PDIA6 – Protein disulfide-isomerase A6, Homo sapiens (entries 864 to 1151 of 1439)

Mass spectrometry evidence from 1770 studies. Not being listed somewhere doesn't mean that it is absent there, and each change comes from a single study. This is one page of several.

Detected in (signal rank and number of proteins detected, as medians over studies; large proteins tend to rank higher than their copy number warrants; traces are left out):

* coronary artery; no. 330 of 880 (1 study)
* renal proximal tubular epithelial cells (Homo sapiens with BK polyomavirus); no. 960 of 7500 (1 study)
* inner annulus fibrosus; no. 350 of 970 (1 study)
* red blood cells; no. 250 of 490 (3 studies, 210 to 350)
* CD3+ T cells; no. 620 of 3100 (1 study)
* CA1 region of hippocampus; no. 820 of 5300 (1 study)
* seminal plasma; no. 310 of 780 (1 study)
* nucleus pulposus; no. 330 of 830 (1 study)
* seminal vesicle; no. 480 of 1800 (1 study)
* dorsolateral prefrontal cortex; no. 610 of 2800 (1 study)
* lung fibroblasts on scaffold; no. 230 of 390 (1 study)
* iPSC-derived midbrain dopaminergic neurons; no. 940 of 6800 (2 studies, 91 to 1800)
* synovial membrane; no. 970 of 7000 (1 study)
* urothelial tumoroids; no. 720 of 3800 (1 study)
* WM989-A6-G3 cells; no. 200 of 280 (1 study)
* entorhinal cortex; no. 810 of 4800 (1 study)
* retina; no. 760 of 4100 (2 studies, 530 to 990)
* frontal cortex; no. 710 of 3500 (6 studies, 560 to 1200)
* temporal lobe; no. 750 of 3800 (1 study)
* tumor interstitial fluid; no. 610 of 2200 (1 study)
* NP/inner annulus fibrosus; no. 400 of 990 (1 study)
* muscle-tendon tissue; no. 700 of 3000 (1 study)
* umbilical artery; no. 290 of 500 (1 study)
* HCCLM3 cells; no. 990 of 5800 (1 study)
* CHP-212 cells; no. 570 of 1900 (1 study)
* tear fluid and conjunctival cells; no. 430 of 1100 (1 study)
* uterosacral ligament; no. 390 of 870 (1 study)
* cerebellar cortex; no. 440 of 1100 (2 studies, 280 to 610)
* hippocampus; no. 850 of 4100 (4 studies, 760 to 1000)
* alveoli; no. 500 of 1400 (1 study)
* temporal cortex; no. 930 of 4800 (2 studies, 760 to 1100)
* conventional CD4+ T cells; no. 740 of 3000 (1 study)
* spinal cord; no. 390 of 820 (1 study)
* tear fluid; no. 700 of 2700 (6 studies, 580 to 1600)
* substantia nigra; no. 980 of 4800 (3 studies, 890 to 1700)
* saliva (microbial community with Homo sapiens); no. 490 of 1100 (1 study)
* cerebral cortex; no. 1000 of 4600 (6 studies, 350 to 1700)
* sensorimotor cortex; no. 840 of 3200 (1 study)
* OSU-CLL cells; no. 440 of 840 (1 study)
* skull bone marrow; no. 1000 of 4300 (1 study)
* type 1 skeletal muscle fibers; no. 660 of 1900 (1 study)
* bone marrow-derived mesenchymal stromal cells; no. 390 of 650 (1 study)
* umbilical cord blood; no. 730 of 2200 (1 study)
* Hs68 cells; no. 530 of 1200 (1 study)
* bronchoalveolar lavage fluid; no. 700 of 2000 (3 studies, 92 to 1300)
* skeletal muscle; no. 730 of 2200 (15 studies, middle half 680 to 1100)
* middle temporal gyrus; no. 900 of 3200 (1 study)
* blood; no. 710 of 2000 (2 studies, 300 to 1100)
* sural nerve; no. 490 of 920 (1 study)
* naive T cells; no. 1300 of 5400 (1 study)
* saliva; no. 520 of 900 (5 studies, 250 to 620)
* amniotic fluid cells; no. 730 of 1800 (3 studies, 87 to 860)
* skeletal muscle fibers; no. 810 of 2200 (7 studies, 690 to 1500)
* K029A cells; no. 1400 of 6600 (1 study)
* left atrial appendage; no. 830 of 2200 (1 study)
* meninges; no. 960 of 2800 (2 studies, 650 to 1300)
* bile; no. 820 of 2000 (2 studies, 790 to 860)
* type 2 skeletal muscle fibers; no. 800 of 1900 (1 study)
* bone marrow reticulocytes; no. 770 of 1700 (1 study)
* striatum; no. 550 of 840 (1 study)
* perirhinal cortex; no. 1400 of 4900 (1 study)
* white matter; no. 1100 of 3100 (4 studies, 640 to 1600)
* lymph node perfusate; no. 760 of 1500 (1 study)
* neural retina; no. 570 of 810 (1 study)
* amygdala; no. 840 of 1700 (1 study)
* lens; no. 660 of 980 (1 study)
* surgical drain fluid; no. 880 of 1700 (1 study)
* prefrontal cortex; no. 880 of 1600 (3 studies, 700 to 1000)
* olfactory bulb; no. 1200 of 3000 (2 studies, 630 to 1800)
* brainstem; no. 1500 of 4000 (1 study)
* drain fluid; no. 950 of 1500 (1 study)
* motor cortex; no. 1400 of 3000 (1 study)
* Purkinje cells; no. 1600 of 3400 (1 study)
* infected red blood cells (Plasmodium falciparum with Homo sapiens); no. 1200 of 1900 (1 study)
* HaCaT cells (Homo sapiens with Human alphaherpesvirus 1); no. 2200 of 5800 (1 study)

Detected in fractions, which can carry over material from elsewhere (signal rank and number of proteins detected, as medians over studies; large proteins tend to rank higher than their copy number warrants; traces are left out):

* neuroblastoma xenograft, plasma membrane; no. 1 of 4300 (1 study)
* umbilical vein endothelial cells, mitochondria (Homo sapiens with Acinetobacter baumannii); no. 7 of 2600 (1 study)
* NB-EBC1 cells, plasma membrane; no. 16 of 5000 (1 study)
* SK-N-BE(2)-C cells, plasma membrane; no. 19 of 4900 (1 study)
* U2OS cells, mitochondrial membranes; no. 17 of 3600 (1 study)
* U2OS cells, mitochondria-enriched membranes; no. 19 of 3900 (1 study)
* umbilical vein endothelial cells, mitochondria; no. 17 of 2900 (1 study)
* SH-SY5Y cells, extracellular neuromelanin-like granules; no. 14 of 1900 (1 study)
* K562 cells, mitochondria soluble fraction; no. 16 of 2200 (1 study)
* Kelly cells, plasma membrane; no. 22 of 3400 (1 study)
* HEK293F cells, microsomes; no. 24 of 3500 (1 study)
* K562 cells, mitochondria; no. 24 of 3100 (1 study)
* HEK293T cells, REEP5-positive ER membrane vesicles; no. 26 of 3700 (1 study)
* fibroblasts, mitochondria-enriched membranes; no. 27 of 3100 (1 study)
* HEK293 cells, exported nanoparticle-condensate complexes; no. 25 of 2500 (1 study)
* NBL-S cells, plasma membrane; no. 37 of 4800 (1 study)
* HEK293T cells, SEC61b-positive ER membrane vesicles; no. 23 of 1700 (1 study)
* placenta, culture medium; no. 11 of 360 (1 study)
* K562 cells, mitochondria insoluble fraction; no. 30 of 2700 (1 study)
* engineered vascular tissue, soluble extract; no. 57 of 8100 (1 study)
* SH-SY5Y cells, plasma membrane; no. 46 of 4600 (1 study)
* HepG2 cells, mitochondria; no. 30 of 1700 (1 study)
* NCCIT cells, membranes; no. 44 of 3400 (1 study)
* glioblastoma cells, mitochondria-associated membranes; no. 67 of 7500 (1 study)
* liver, microsomes; no. 51 of 3800 (1 study)
* IMR-5 cells, plasma membrane; no. 60 of 4500 (1 study)
* MDS-L cells, nucleus; no. 44 of 2400 (1 study)
* NGP cells, plasma membrane; no. 68 of 5500 (1 study)
* NLF cells, plasma membrane; no. 61 of 4300 (1 study)
* BEAS-2B cells, cytoplasm; no. 58 of 3800 (1 study)
* SK-N-AS cells, plasma membrane; no. 63 of 4400 (1 study)
* HEK293T cells, mitochondria; no. 54 of 2800 (3 studies, 21 to 510)
* fibroblasts, mitochondria; no. 50 of 2300 (1 study)
* foreskin fibroblasts, cytoplasm; no. 85 of 5900 (1 study)
* THP-1 macrophages, lipid droplets; no. 44 of 1600 (1 study)
* A549 cells, early endosomes (Homo sapiens with Influenza A virus); no. 100 of 7400 (1 study)
* activated naive B cells, organelles; no. 27 of 470 (1 study)
* K562 cells, lysosomes; no. 80 of 3700 (1 study)
* U2OS cells, mitochondria; no. 64 of 2100 (1 study)
* HEK293 cells, soluble fraction; no. 96 of 4300 (1 study)
* induced pluripotent stem cells, mitochondria-enriched membranes; no. 85 of 3300 (1 study)
* myeloma plasma cells, cell surface; no. 67 of 2000 (1 study)
* HEK293T cells, lysosomes; no. 81 of 2700 (1 study)
* HEK293F cells, cytoplasm; no. 120 of 5700 (1 study)
* A549 cells, late endosomes (Homo sapiens with Influenza A virus); no. 140 of 7200 (1 study)
* NCI-H358 cells in decellularized lung scaffold, extracellular matrix extract (Homo sapiens with Rattus norvegicus); no. 88 of 3000 (1 study)
* JEG-3 cells, extracellular vesicles (Homo sapiens with Zika virus); no. 68 of 1600 (1 study)
* MDA-MB-231 cells, membranes; no. 110 of 4300 (1 study)
* kidney organoids, cellular fraction; no. 110 of 4100 (1 study)
* CD138+ myeloma plasma cells, cell surface; no. 39 of 510 (1 study)
* SiHa cells, cytoplasm; no. 83 of 2200 (1 study)
* aorta, anion exchange early peak; no. 63 of 1200 (1 study)
* HEK293T cells, microsomes; no. 150 of 6400 (1 study)
* 3D bone model, culture medium; no. 89 of 2300 (1 study)
* Ewing sarcoma xenograft tumors, plasma membrane (Homo sapiens with Mus musculus); no. 83 of 1800 (1 study)
* MIA PaCa-2 cells, soluble fraction; no. 90 of 2000 (1 study)
* SH-SY5Y cells, mitochondria; no. 110 of 3000 (1 study)
* adipocytes, mitochondria; no. 94 of 2000 (1 study)
* BLaER1 cells, chromatin; no. 150 of 4800 (1 study)
* brain microvascular endothelial cells, extracellular vesicles; no. 100 of 2200 (2 studies, 86 to 110)
* IMR-90 cells, soluble fraction; no. 180 of 7100 (1 study)
* KG-1a cells, SMA-resistant membranes; no. 110 of 2700 (1 study)
* HEK293 cells, mitochondria; no. 120 of 2900 (7 studies, 20 to 200)
* MIA PaCa-2 cells, membranes; no. 110 of 2300 (1 study)
* SUM159PT cells, lipid droplets; no. 57 of 620 (1 study)
* PC-3 cells, membranes; no. 160 of 4600 (1 study)
* IMR-90 cells, lysosomes; no. 83 of 1300 (1 study)
* retinal pigment epithelium, mitochondria-enriched fraction; no. 150 of 4100 (1 study)
* endothelial cells, soluble fraction; no. 55 of 530 (1 study)
* H69AR cells, membranes; no. 70 of 830 (1 study)
* MCF7 cells, membrane and organelle fraction; no. 100 of 1800 (1 study)
* Caco-2 cells, culture medium; no. 110 of 2100 (2 studies, 110 to 120)
* ARPE-19 cells, late endosomes; no. 120 of 2400 (1 study)
* pancreatic cancer stem cells, culture medium; no. 97 of 1400 (1 study)
* MCF7 cells, nucleus; no. 82 of 980 (1 study)
* trophectoderm stem cells, nanovesicles; no. 120 of 2100 (1 study)
* trophectoderm stem cells, cell surface; no. 83 of 1000 (1 study)
* HBEC34-KT cells, culture medium; no. 99 of 1400 (1 study)
* JEG-3 cells, extracellular vesicles; no. 110 of 1600 (1 study)
* liver, low-speed pellet; no. 170 of 3600 (1 study)
* BEAS-2B cells, nucleus; no. 170 of 3600 (1 study)
* lung, soluble fraction; no. 140 of 2300 (1 study)
* kidney tubulointerstitium, cellular fraction; no. 130 of 2000 (1 study)
* ASC52telo cells, extracellular vesicles; no. 180 of 3700 (1 study)
* THP-1 cells, culture medium; no. 130 of 2000 (1 study)
* C-33 A cells, cytoplasm; no. 140 of 2300 (1 study)
* 16HBE14o- cells, microvesicles; no. 190 of 3800 (1 study)
* glomerulus, cellular fraction; no. 150 of 2300 (1 study)
* HAP1 cells, mitochondria; no. 170 of 2700 (1 study)
* lung adenocarcinoma cell lines, membranes; no. 150 of 2200 (1 study)
* HD-MB03 cells, nucleus; no. 160 of 2200 (1 study)
* iPSC-derived motor neurons, synaptosomes; no. 190 of 3300 (1 study)
* N/TERT keratinocytes, cell surface; no. 180 of 2800 (1 study)
* Caco-2 cells, membranes; no. 170 of 2600 (1 study)
* 16HBE14o- cells, extracellular vesicles; no. 120 of 1200 (1 study)
* pancreatic cancer cells, culture medium; no. 130 of 1300 (1 study)
* rhabdomyosarcoma cells, membranes; no. 240 of 4500 (1 study)
* pancreatic stellate cells, culture medium; no. 160 of 2100 (1 study)
* HCT116 cells, cytoplasm; no. 200 of 3000 (2 studies, 190 to 200)
* DiFi cells, supermeres; no. 120 of 1100 (2 studies, 57 to 180)
* DOK cells, migrasomes; no. 170 of 2300 (1 study)
* HEK293 cells, nucleoplasm; no. 220 of 3700 (2 studies, 180 to 260)
* LAPC-4 cells, extracellular vesicles; no. 280 of 5600 (1 study)
* HEK293T cells, FUS droplets; no. 180 of 2400 (1 study)
* BJ fibroblasts, protein aggregates; no. 140 of 1500 (1 study)
* apoptotic bodies, extracellular vesicles; no. 180 of 2200 (1 study)
* brain microvascular endothelial cells, culture medium; no. 150 of 1700 (1 study)
* HEK293 cells, culture medium; no. 130 of 1300 (1 study)
* engineered vascular tissue, ECM-enriched extract (guanidine); no. 330 of 7800 (1 study)
* fibroblasts, organelles; no. 310 of 6700 (1 study)
* prostate cancer cells, culture medium; no. 220 of 3600 (2 studies, 210 to 240)
* SUP-B15 cells, cell surface; no. 180 of 2300 (1 study)
* blood plasma, extracellular vesicles; no. 200 of 2500 (3 studies, 180 to 330)
* HCT116 cells, nucleus; no. 250 of 4100 (2 studies, 77 to 430)
* fetal cortex cerebroids, cellular CHAPS-soluble fraction; no. 210 of 2700 (1 study)
* fibroblasts, organelles (Homo sapiens with Murine respirovirus); no. 330 of 6700 (1 study)
* adipocytes, culture medium; no. 160 of 1600 (1 study)
* trophectoderm stem cells, extracellular vesicles; no. 200 of 2300 (1 study)
* RPE1 cells, DNA-protein cross-links; no. 200 of 2200 (1 study)
* leukocyte- and platelet-rich fibrin, culture medium; no. 120 of 900 (1 study)
* myoblasts, membranes; no. 230 of 3000 (1 study)
* ARPE-19 cells, early endosomes; no. 220 of 2600 (1 study)
* HEK293T cells, culture medium; no. 170 of 1600 (1 study)
* myotubes, culture medium; no. 210 of 2500 (1 study)
* AMO-1 cells, cell surface; no. 220 of 2600 (3 studies, 110 to 390)
* endometrial tumor, extracellular vesicles; no. 130 of 900 (1 study)
* PC-3 cells, extracellular vesicles; no. 260 of 3600 (1 study)
* virions (Human betaherpesvirus 5 with Homo sapiens); no. 210 of 2300 (2 studies, 150 to 280)
* bone marrow, extracellular vesicles; no. 140 of 950 (1 study)
* RPMI 8226 cells, cell surface; no. 240 of 2900 (2 studies, 170 to 300)
* appendix, lysosome-enriched fraction; no. 210 of 2100 (1 study)
* MDA-MB-231 cells, extracellular vesicles; no. 170 of 1500 (2 studies, 120 to 220)
* dental pulp stem cells, culture medium; no. 210 of 2300 (1 study)
* metastatic melanoma tissue, extracellular vesicles; no. 350 of 6000 (1 study)
* kidney organoids, extracellular matrix; no. 270 of 3500 (1 study)
* colorectal cancer organoids, culture medium; no. 280 of 3700 (1 study)
* HUVEC, culture medium; no. 260 of 3100 (1 study)
* COLO 205 cells, culture medium; no. 220 of 2200 (1 study)
* skin, amyloid fibril extract; no. 200 of 1900 (1 study)
* LoVo cells, culture medium; no. 220 of 2100 (1 study)
* K562 cells, NP-40-soluble fraction; no. 350 of 5400 (1 study)
* pancreatic ductal adenocarcinoma cells, secretome; no. 260 of 3100 (1 study)
* liver, RIPA-soluble fraction; no. 230 of 2200 (1 study)
* HEK293 cells, nucleus; no. 170 of 1200 (1 study)
* MRC-5 cells, membranes; no. 210 of 1800 (2 studies, 67 to 350)
* HepG2 cells, culture medium; no. 170 of 1100 (1 study)
* MCF-12F cells, mitochondria; no. 230 of 2100 (1 study)
* MIA PaCa-2 cells, culture medium; no. 260 of 2500 (3 studies, 200 to 400)
* adipose-derived stem cells, culture medium; no. 130 of 700 (1 study)
* SU-DHL-5 cells, chromatin; no. 300 of 3400 (1 study)
* BV-173 cells, cell surface; no. 260 of 2500 (1 study)
* lung, extracellular vesicles; no. 220 of 1800 (1 study)
* vascular smooth muscle cells, extracellular vesicles; no. 250 of 2300 (2 studies, 190 to 310)
* HEK293 cells, cytosol; no. 240 of 2200 (2 studies, 100 to 390)
* IMR-90 cells, insoluble fraction; no. 450 of 7300 (1 study)
* HEK293F cells, sucrose cushion pellet; no. 240 of 2000 (1 study)
* MM.1S cells, cell surface; no. 290 of 2900 (1 study)
* stem cells from human exfoliated deciduous teeth, culture medium; no. 240 of 2100 (1 study)
* endothelial cell-pericyte junctions, cell-cell junctions; no. 130 of 630 (1 study)
* PLB-985 cells, extracellular vesicles; no. 210 of 1500 (1 study)
* PLB-985 cells, extracellular vesicles (Homo sapiens with Aspergillus fumigatus); no. 210 of 1500 (1 study)
* MCF-7 cells, extracellular vesicles; no. 250 of 2000 (4 studies, 150 to 440)
* amniotic mesenchymal stem cells, culture medium; no. 170 of 970 (1 study)
* TOM-1 cells, cell surface; no. 270 of 2300 (1 study)
* HCT116 cells, membranes; no. 310 of 3100 (2 studies, 110 to 510)
* breast cancer cell lines, culture medium; no. 210 of 1500 (1 study)
* RS4;11 cells, cell surface; no. 290 of 2600 (1 study)
* salivary pellicle, 3-min pellicle; no. 120 of 470 (1 study)
* fibroblasts, nucleus; no. 460 of 6600 (1 study)
* 16HBE14o- cells, microvesicles (Homo sapiens with Mycobacteroides abscessus); no. 390 of 4500 (1 study)
* BJAB cells, cell surface; no. 180 of 940 (1 study)
* HBEC3-KT cells, culture medium; no. 120 of 460 (1 study)
* fibroblasts, nucleus (Homo sapiens with Murine respirovirus); no. 470 of 6600 (1 study)
* salivary pellicle, pellicle; no. 120 of 450 (1 study)
* cancer-associated fibroblasts, culture medium; no. 380 of 4100 (1 study)
* T47D cells, mitochondria; no. 270 of 2100 (1 study)
* iPSC-derived astrocytes, extracellular vesicles (Homo sapiens with JC polyomavirus); no. 370 of 3600 (1 study)
* gastric mucus, mucus; no. 190 of 970 (1 study)
* frontal cortex, sarkosyl-insoluble fraction; no. 160 of 720 (1 study)
* SEM cells, cell surface; no. 300 of 2400 (1 study)
* MDA-MB-231 cells, mitochondria; no. 280 of 2100 (1 study)
* HT-29 cells, culture medium; no. 290 of 2200 (1 study)
* adipose-derived mesenchymal stromal cells, culture medium; no. 180 of 880 (3 studies, 99 to 180)
* K562 cells, lysosomal insoluble fraction; no. 370 of 3600 (1 study)
* platelets, secretome; no. 270 of 1900 (1 study)
* Huh7 cells, cytoplasm; no. 480 of 5700 (1 study)
* HCT116 cells, culture medium; no. 320 of 2400 (2 studies, 290 to 340)
* stomach, ultrafiltrate below 10 kDa; no. 270 of 1700 (1 study)
* MDA-MB-231 cells, nucleus; no. 450 of 4600 (1 study)
* lung cancer cell lines, culture medium; no. 420 of 4100 (1 study)
* LNCaP cells, extracellular vesicles; no. 410 of 3800 (1 study)
* platelets, extracellular vesicles; no. 190 of 810 (1 study)
* keratinocytes, culture medium; no. 250 of 1400 (2 studies, 170 to 330)
* SW1573 cells, culture medium; no. 210 of 970 (1 study)
* SK-BR-3 cells, membranes; no. 340 of 2500 (1 study)
* L363 cells, cell surface; no. 370 of 3000 (1 study)
* virions (Zaire ebolavirus with Homo sapiens); no. 390 of 3300 (1 study)
* bone marrow mesenchymal stem cells, culture medium; no. 190 of 760 (2 studies, 120 to 260)
* PNT2 cells, membranes; no. 380 of 3000 (1 study)
* THP-1 macrophages, culture medium; no. 240 of 1200 (2 studies, 200 to 280)
* 1411H cells, culture medium; no. 220 of 990 (1 study)
* omentum, extracellular matrix; no. 190 of 730 (1 study)
* MCF10A cells, extracellular vesicles; no. 190 of 740 (2 studies, 87 to 300)
* SH-SY5Y cells, cell surface; no. 350 of 2300 (1 study)
* MDA-MB-231 cells, cytosol; no. 470 of 4200 (1 study)
* plasma cells, cell surface; no. 430 of 3500 (1 study)
* U2OS cells, nucleus; no. 420 of 3100 (1 study)
* pancreatic cancer cell lines, culture medium; no. 480 of 4100 (1 study)
* H1650 cells, culture medium; no. 200 of 730 (1 study)
* blood plasma, depleted of abundant proteins; no. 410 of 2900 (2 studies, 240 to 580)
* liver, S9 fraction; no. 220 of 850 (1 study)
* Huh7 cells, culture medium; no. 290 of 1400 (1 study)
* colorectal cancer cell lines, culture medium; no. 500 of 4100 (1 study)